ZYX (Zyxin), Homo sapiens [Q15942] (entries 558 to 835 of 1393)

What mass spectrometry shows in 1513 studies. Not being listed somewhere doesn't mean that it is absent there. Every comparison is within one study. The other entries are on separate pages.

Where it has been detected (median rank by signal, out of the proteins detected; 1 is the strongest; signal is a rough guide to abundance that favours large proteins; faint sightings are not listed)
- tumor pericytes — rank 1300 of 5600 (1 study)
- H4 neuroglioma cells — rank 1100 of 3500 (1 study)
- dermal interstitial fluid — rank 650 of 1300 (1 study)
- saliva — rank 570 of 990 (2 studies, 410 to 730)
- B cells — rank 1300 of 4900 (2 studies, 1100 to 1400)
- brainstem organoids — rank 1000 of 3000 (1 study)
- coronary artery — rank 540 of 880 (1 study)
- occipital artery — rank 1200 of 4200 (1 study)
- HEK293T cells (Homo sapiens with Severe acute respiratory syndrome coronavirus 2) — rank 1300 of 5200 (1 study)
- HGEK-16 gingival keratinocytes — rank 1000 of 3100 (1 study)
- mammary gland — rank 570 of 950 (1 study)
- HSMM-C3 cells — rank 1200 of 4100 (1 study)
- SK-MEL-28 cells — rank 1500 of 7000 (2 studies, 1300 to 1800)
- MelJuSo cells — rank 1300 of 5000 (2 studies, 810 to 1800)
- heart left ventricle — rank 1400 of 5500 (3 studies, 1300 to 1600)
- prostate — rank 940 of 2500 (4 studies, 420 to 1600)
- skin — rank 1100 of 3400 (10 studies, middle half 890 to 1300)
- K562 cells — rank 1400 of 6000 (22 studies, middle half 890 to 1700)
- HEK293 Flp-In cells — rank 1700 of 8400 (1 study)
- CuFi-5 cells — rank 1100 of 3700 (1 study)
- enteroids — rank 1500 of 6300 (1 study)
- lymphoblastoid cells — rank 1100 of 3600 (2 studies, 820 to 1400)
- endometrial organoids — rank 610 of 1100 (1 study)
- hepatocyte spheroids — rank 1100 of 3200 (3 studies, 1000 to 1200)
- LM3 cells — rank 1400 of 5300 (1 study)
- embryoid bodies — rank 1600 of 7200 (1 study)
- terminal ileum — rank 740 of 1500 (1 study)
- pancreatic stroma — rank 850 of 2000 (1 study)
- iPSC-derived neural cells — rank 1700 of 8300 (1 study)
- Ewing sarcoma xenograft tumors (Homo sapiens with Mus musculus) — rank 1400 of 5600 (1 study)
- neural retina — rank 550 of 810 (1 study)
- HepG2 cells — rank 1500 of 6000 (20 studies, middle half 900 to 2200)
- RD cells (Homo sapiens with Enterovirus A71) — rank 990 of 2600 (1 study)
- kidney tubules — rank 1400 of 5000 (1 study)
- ascending colon — rank 930 of 2300 (1 study)
- kidney tubulointerstitium — rank 1600 of 6800 (1 study)
- 293T cells — rank 1400 of 5400 (2 studies, 1300 to 1500)
- blood — rank 1100 of 3400 (1 study)
- iPSC-derived dopaminergic neurons — rank 1800 of 8800 (1 study)
- SK-MEL-239 cells — rank 1400 of 4700 (1 study)
- HAP1 cells — rank 1700 of 7000 (12 studies, middle half 1500 to 2000)
- Hs 766T cells — rank 970 of 2400 (2 studies, 870 to 1100)
- urothelial tumoroids — rank 1200 of 3800 (1 study)
- induced neurons — rank 1500 of 5900 (5 studies, 640 to 1800)
- Expi293F cells — rank 1200 of 3400 (1 study)
- intestinal organoid monolayers (Homo sapiens with microbial community) — rank 1600 of 6300 (1 study)
- SW1463 cells — rank 1900 of 8600 (1 study)
- iPSC-derived skeletal muscle cells — rank 690 of 1200 (1 study)
- neural stem cell spheroids — rank 1000 of 2600 (1 study)
- epidermal keratinocytes — rank 1000 of 2600 (2 studies, 270 to 1800)
- jejunal enteroids — rank 1700 of 6700 (1 study)
- Huh7 xenograft tumor (Homo sapiens with Mus musculus) — rank 1400 of 4400 (1 study)
- BE(2)-C cells — rank 1500 of 5400 (2 studies, 1100 to 1900)
- exocrine pancreas parenchyma — rank 1000 of 2500 (1 study)
- retinal pigment epithelium — rank 1700 of 7100 (1 study)
- kidney cortex — rank 1200 of 3100 (3 studies, 210 to 1500)
- SF188 cells — rank 1100 of 2800 (1 study)
- SK-N-BE(2) cells (Homo sapiens with Human alphaherpesvirus 3) — rank 1600 of 5600 (1 study)
- cultured adipocytes — rank 1600 of 6000 (1 study)
- Caco-2 cells — rank 1500 of 4900 (6 studies, 330 to 1900)
- HEK293 cells — rank 1500 of 5300 (52 studies, middle half 1100 to 1900)
- LM2 cells — rank 1800 of 7400 (1 study)
- colon organoids — rank 1200 of 3300 (3 studies, 840 to 1300)
- KMS-34 cells — rank 1400 of 4700 (1 study)
- ileum — rank 1300 of 3500 (1 study)
- decidua — rank 920 of 1900 (1 study)
- skin organoid epidermis — rank 1800 of 7100 (1 study)
- honeycomb cyst airway — rank 1300 of 3500 (1 study)
- placenta barrier model — rank 1800 of 7000 (1 study)
- SK-N-BE(2) cells — rank 1700 of 6600 (2 studies, 1600 to 1800)
- dorsolateral prefrontal cortex — rank 1100 of 2800 (1 study)
- D283 Med cells — rank 2100 of 9600 (1 study)
- H460 cells — rank 1500 of 4800 (2 studies, 1100 to 1900)
- HD-MB03 cells — rank 1400 of 4300 (2 studies, 810 to 2000)
- Capan-2 cells — rank 1100 of 2400 (3 studies, 870 to 1900)
- metastatic pancreatic ductal adenocarcinoma tumor — rank 1800 of 7000 (1 study)
- iPSC-derived neuronal cells — rank 1900 of 7600 (1 study)
- double-positive cells — rank 1700 of 5800 (1 study)
- thyroid gland — rank 1400 of 4100 (2 studies, 1200 to 1600)
- high-grade glioma — rank 1300 of 3500 (2 studies, 1100 to 1500)
- brain — rank 1500 of 4500 (4 studies, 1000 to 2400)
- kidney organoids — rank 1400 of 3800 (2 studies, 1300 to 1500)
- A549-ACE2 cells (Homo sapiens with Severe acute respiratory syndrome coronavirus 2) — rank 1700 of 5700 (3 studies, 710 to 2300)
- BT-20 cells — rank 2000 of 8100 (1 study)
- jejunal mucosa — rank 1800 of 6400 (1 study)
- Flp-In 293 cells — rank 2000 of 7700 (1 study)
- liver microtissues — rank 830 of 1300 (1 study)
- A549-ACE2 cells — rank 1700 of 5700 (3 studies, 760 to 3100)
- testis — rank 1400 of 3900 (2 studies, 910 to 2000)
- OV231 cells — rank 2000 of 7200 (1 study)
- kidney — rank 1300 of 3100 (8 studies, middle half 860 to 1600)
- prostate cancer organoids — rank 2000 of 7100 (1 study)
- skeletal muscle fibers — rank 1300 of 3200 (1 study)
- MCF-7 cells — rank 1600 of 4600 (26 studies, middle half 1200 to 2000)
- 3D bone model — rank 1400 of 3300 (1 study)
- iPSC-derived midbrain progenitor cells — rank 1900 of 6700 (1 study)
- BT12 cells — rank 1200 of 2400 (1 study)
- A673 cells — rank 1800 of 5900 (2 studies, 830 to 2900)
- temporal artery — rank 1600 of 4200 (1 study)
- cultured cancer cells — rank 2200 of 8300 (1 study)
- brain organoids (Homo sapiens with Oropouche virus) — rank 1800 of 5200 (1 study)
- gastric tumor tissue immune cells — rank 980 of 1600 (1 study)
- liver — rank 1700 of 4800 (18 studies, middle half 1600 to 2400)
- A549 cells (Homo sapiens with Influenza A virus) — rank 2100 of 7100 (4 studies, 840 to 3300)
- LS174T cells — rank 1700 of 4700 (2 studies, 460 to 2900)
- BT-474 cells — rank 1900 of 5800 (4 studies, 530 to 2700)
- LP-1 cells — rank 2200 of 8100 (1 study)
- C-33 A cells — rank 920 of 1400 (1 study)
- glioblastoma stem cells — rank 1500 of 3400 (1 study)
- nasal mucosa — rank 1600 of 4000 (1 study)
- Burkitt lymphoma tumor — rank 1700 of 4900 (1 study)
- A375R cells — rank 1900 of 5600 (1 study)
- pancreatic duct-like organoids — rank 1800 of 5200 (2 studies)
- BT-549 cells — rank 1900 of 5900 (4 studies, 670 to 2500)
- frontal lobe — rank 1400 of 3000 (1 study)
- adipocytes — rank 1600 of 3700 (2 studies, 900 to 2200)
- neurons — rank 1900 of 5800 (1 study)
- endometrium — rank 1600 of 4000 (1 study)
- meninges — rank 1400 of 2800 (2 studies, 1200 to 1500)
- Huh7 cells (Homo sapiens with Dengue virus) — rank 1100 of 1800 (1 study)
- premotor cortex — rank 1600 of 3700 (1 study)
- HPB-ALL cells — rank 1500 of 3200 (1 study)
- SU-DIPGXIII cells — rank 1300 of 2600 (1 study)
- Ewing sarcoma cells — rank 2200 of 7300 (1 study)
- cardiac microtissue — rank 1500 of 3300 (1 study)
- OECM-1 cells — rank 2100 of 6700 (1 study)
- exocrine pancreas — rank 2000 of 5800 (2 studies)
- occipital cortex — rank 1600 of 3800 (1 study)
- pancreas — rank 1800 of 4500 (5 studies, 710 to 2500)
- NCI-H1568 cells — rank 2200 of 7200 (1 study)
- Mast97 cells — rank 2400 of 8700 (1 study)
- cerebral cortex — rank 2000 of 5600 (3 studies, 1500 to 2200)
- Hs 578T cells — rank 2000 of 5600 (2 studies, 1600 to 2300)
- anus — rank 1300 of 2600 (1 study)
- iPSC-derived neurons — rank 2200 of 6800 (6 studies, 1200 to 4500)
- RH36 cells — rank 1700 of 4300 (1 study)
- prostate tumor orthograft (Homo sapiens with Mus musculus) — rank 1400 of 3000 (1 study)
- MEL202 R625G-DEG cells — rank 2400 of 7900 (1 study)
- cortical neurons — rank 1200 of 2200 (1 study)
- SU.86.86 cells — rank 2400 of 7900 (1 study)
- thyroid — rank 1200 of 1900 (1 study)
- Ishikawa cells — rank 1700 of 3900 (1 study)
- MDA-MB-468 cells — rank 2000 of 5600 (5 studies, 1500 to 3400)
- stem cell-derived cardiomyocyte aggregates — rank 1700 of 4000 (1 study)
- right ventricle myocardium — rank 1400 of 2600 (1 study)
- pelvis — rank 2000 of 5400 (1 study)
- 22Rv1 cells — rank 2000 of 5200 (7 studies, 710 to 3700)
- epidermis — rank 1200 of 1900 (1 study)
- MOLT-16 cells — rank 1600 of 3400 (1 study)
- diffuse intrinsic pontine glioma cells — rank 1600 of 3300 (1 study)
- skull bone marrow — rank 1800 of 4300 (1 study)
- uterine fluid — rank 1400 of 2400 (1 study)
- colorectal cancer organoids — rank 2200 of 6300 (2 studies, 2000 to 2400)
- GP2d cells — rank 2200 of 6200 (1 study)
- esophageal epithelium — rank 1400 of 2500 (1 study)
- liver spheroids — rank 2200 of 5900 (1 study)
- blastocyst — rank 2100 of 5800 (1 study)
- skeletal muscle — rank 1500 of 3000 (7 studies, 1100 to 3100)
- iPSC-derived podocytes — rank 1700 of 3400 (1 study)
- HepaRG cells — rank 1300 of 2200 (2 studies, 1300 to 1400)
- nasal epithelium ALI culture (Homo sapiens with Severe acute respiratory syndrome coronavirus 2) — rank 1900 of 4300 (1 study)
- JeKo-1 cells — rank 2100 of 5500 (1 study)
- SeAx cells — rank 1700 of 3500 (1 study)
- jejunal enterocytes — rank 2300 of 6200 (1 study)
- UPMM2 cells — rank 1600 of 3000 (1 study)
- hippocampal graft (Homo sapiens with Mus musculus) — rank 2500 of 7600 (1 study)
- MKN45 cells — rank 1400 of 2400 (1 study)
- proximal tubular epithelial cells — rank 2300 of 6400 (1 study)
- skull — rank 2100 of 5100 (1 study)
- HepAD38 cells — rank 1900 of 4400 (1 study)
- meningioma — rank 1400 of 2100 (1 study)
- MDA-MB-231-LM2 cells — rank 2200 of 5600 (1 study)
- hippocampus — rank 1900 of 4100 (2 studies, 1800 to 1900)
- pelvis bone marrow — rank 2200 of 5500 (1 study)
- white matter — rank 2100 of 5200 (2 studies, 1500 to 2800)
- prefrontal cortex — rank 2100 of 5100 (2 studies, 900 to 3300)
- MM.1S cells — rank 2300 of 5900 (7 studies, 430 to 3700)
- breast cell lines — rank 1400 of 2300 (1 study)
- IMR-32 cells — rank 1700 of 3200 (1 study)
- right atrial appendage — rank 1900 of 3900 (1 study)
- OE33 cells — rank 2000 of 4600 (2 studies, 1900 to 2200)
- type 1 skeletal muscle fibers — rank 1300 of 1900 (1 study)
- chronic lymphocytic leukemia cells — rank 1900 of 4000 (2 studies)
- type 2 skeletal muscle fibers — rank 1300 of 1900 (1 study)
- naive pluripotent stem cells — rank 2000 of 4300 (1 study)
- LNCaP cells — rank 2400 of 6300 (4 studies, 1900 to 4000)
- PEER cells — rank 1800 of 3400 (1 study)
- SW1710 cells — rank 1600 of 2500 (1 study)
- left ventricle myocardium — rank 1700 of 2800 (1 study)
- pancreatic ductal adenocarcinoma xenograft (Homo sapiens with Mus musculus) — rank 1700 of 2800 (1 study)
- substantia nigra — rank 2200 of 5000 (2 studies, 1600 to 2800)
- CD4+ CAR-T cells — rank 2200 of 5100 (1 study)
- stem cell-derived cerebral organoids — rank 2300 of 5600 (1 study)
- UPMM3 cells — rank 1800 of 3200 (1 study)
- SK-N-BE(2)-C cells — rank 2200 of 4700 (1 study)
- nasal epithelium ALI culture — rank 2100 of 4300 (1 study)
- muscle-tendon tissue — rank 1700 of 3000 (1 study)
- bile duct — rank 2200 of 4600 (1 study)
- tear fluid — rank 1800 of 3100 (3 studies, 1200 to 2100)
- K029A cells — rank 2600 of 6600 (1 study)
- myospheres — rank 1600 of 2500 (1 study)
- Jurkat cells — rank 2700 of 6700 (12 studies, middle half 1900 to 3500)
- ventricular zone — rank 1700 of 2600 (1 study)
- olfactory bulb — rank 1700 of 2700 (1 study)
- HCC827 cells — rank 2200 of 4500 (2 studies, 530 to 4000)
- OE19 cells — rank 1900 of 3200 (1 study)
- cervical squamous cell carcinoma cells — rank 2700 of 6300 (1 study)
- frontal cortex — rank 2200 of 4100 (3 studies, 1600 to 2500)
- mammary xenograft tumor (Homo sapiens with Mus musculus) — rank 3100 of 8100 (1 study)
- skin-derived mast cells — rank 2200 of 4100 (1 study)
- craniopharyngioma — rank 2100 of 3600 (1 study)
- KYSE-270 cells — rank 3100 of 8300 (1 study)
- BxPC-3 cells — rank 2000 of 3300 (3 studies, 340 to 2000)
- cerebellum — rank 2200 of 3800 (3 studies, 1900 to 2300)
- C3A cells — rank 2100 of 3400 (1 study)
- ACH-3P cells — rank 1800 of 2600 (1 study)
- teratoma — rank 2100 of 3400 (1 study)
- HK-2 cells — rank 2400 of 4600 (2 studies, 1800 to 3100)
- KM12 cells — rank 3000 of 6700 (1 study)
- differentiated neurons — rank 2100 of 3200 (1 study)
- MAST109 cells — rank 3400 of 8700 (1 study)
- hepatocytes — rank 2500 of 4600 (4 studies, 2200 to 2800)
- vertebra bone marrow — rank 2800 of 5400 (1 study)
- myocardium — rank 2900 of 6000 (1 study)
- soleus muscle — rank 2300 of 3600 (1 study)
- NCI-H929 cells — rank 3500 of 8500 (1 study)
- sensorimotor cortex — rank 2200 of 3200 (1 study)
- KCNR cells — rank 3600 of 8700 (1 study)
- rectal cancer — rank 2500 of 4000 (1 study)
- mammary epithelial and breast cancer cell lines — rank 2600 of 4300 (1 study)
- Flp-In T-REx 293 cells — rank 3600 of 8300 (1 study)
- temporal cortex — rank 2900 of 5300 (1 study)
- midbrain organoids — rank 2600 of 4400 (2 studies, 970 to 4300)
- T2 cells — rank 2700 of 4700 (1 study)
- entorhinal cortex — rank 2800 of 4800 (1 study)
- T47D cells — rank 3000 of 5600 (5 studies, 1400 to 3600)
- LNCaP AI cells — rank 3300 of 6700 (1 study)
- CCRF-CEM cells — rank 2400 of 3600 (1 study)
- NCI-H660 cells — rank 4000 of 9500 (1 study)
- VCaP cells — rank 3300 of 6300 (2 studies, 2500 to 4200)
- pancreatic islets — rank 2900 of 4700 (3 studies, 840 to 3200)
- CHME3 cells — rank 2600 of 3800 (1 study)
- RPMI 8226 cells — rank 3000 of 4900 (1 study)
- N/TERT-1 keratinocytes — rank 3700 of 6900 (1 study)
- patient-derived tumoroids — rank 3600 of 6600 (1 study)
- NALM-6 cells — rank 4200 of 8100 (1 study)
- OCI-Ly1 cells — rank 4100 of 7900 (1 study)
- HLE-B3 cells — rank 3200 of 4600 (1 study)
- LS1034 cells — rank 4700 of 7900 (1 study)
- JJN-3 cells — rank 5100 of 8400 (1 study)

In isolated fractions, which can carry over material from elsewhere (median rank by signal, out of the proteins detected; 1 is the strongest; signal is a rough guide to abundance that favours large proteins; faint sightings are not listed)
- blood serum, peptide fraction — rank 5 of 140 (1 study)
- platelets, secretome — rank 63 of 1900 (1 study)
- iPSC-derived motor neurons, synaptosomes — rank 89 of 3300 (1 study)
- fibroblasts, cytosol — rank 150 of 6100 (1 study)
- fibroblasts, cytosol (Homo sapiens with Murine respirovirus) — rank 160 of 5900 (1 study)
- foreskin fibroblasts, cytoplasm — rank 160 of 5900 (1 study)
- platelets, extracellular vesicles — rank 72 of 570 (2 studies, 63 to 80)
- blood plasma, depleted of abundant proteins — rank 130 of 1600 (7 studies, 73 to 580)
- cancer-associated myofibroblasts, culture medium — rank 110 of 1000 (1 study)
- MDS-L cells, nucleus — rank 180 of 2400 (1 study)
- hemodialysis filter membrane eluate, eluate — rank 120 of 1000 (1 study)
- podocytes, integrin adhesion complexes — rank 65 of 280 (1 study)
- engineered vascular tissue, soluble extract — rank 360 of 8100 (1 study)
- wound fluid, peptide fraction (<30 kDa filtrate) — rank 120 of 840 (1 study)
- aorta, whole extract — rank 150 of 1200 (1 study)
- pancreatic stellate cells, culture medium — rank 200 of 2100 (1 study)
- neutrophils, cytosol — rank 140 of 980 (2 studies, 66 to 210)
- HEK293T cells, gel filtration complex fractions — rank 180 of 1500 (1 study)
- RPE1 cells, DNA-protein cross-links — rank 220 of 2200 (1 study)
- HUVEC, extracellular matrix deposit — rank 200 of 1700 (1 study)
- YTS-1 cells, extracellular vesicles — rank 97 of 410 (1 study)
- bone marrow mesenchymal stem cells, culture medium — rank 150 of 870 (1 study)
- HUVEC, culture medium — rank 280 of 3100 (1 study)
- engineered vascular tissue, ECM-enriched extract (guanidine) — rank 450 of 7800 (1 study)
- PC-3 cells, extracellular vesicles — rank 160 of 1000 (1 study)
- aorta, anion exchange late peak — rank 180 of 1200 (1 study)
- THP-1 macrophages, culture medium — rank 190 of 1200 (3 studies, 80 to 350)
- stem cells from human exfoliated deciduous teeth, culture medium — rank 260 of 2100 (1 study)